## Fjoh_3180, Hypothetical lipoprotein, Flavobacterium johnsoniae [A5FF18]

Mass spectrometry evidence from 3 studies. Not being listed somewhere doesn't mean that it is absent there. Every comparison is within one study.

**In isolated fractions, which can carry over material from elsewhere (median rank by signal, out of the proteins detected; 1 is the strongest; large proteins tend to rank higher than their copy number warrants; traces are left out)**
cultured cells, culture medium | rank 97 of 1200 (1 study)
cultured cells, membranes | rank 210 of 1600 (1 study)
cultured cells, outer membrane | rank 470 of 1800 (1 study)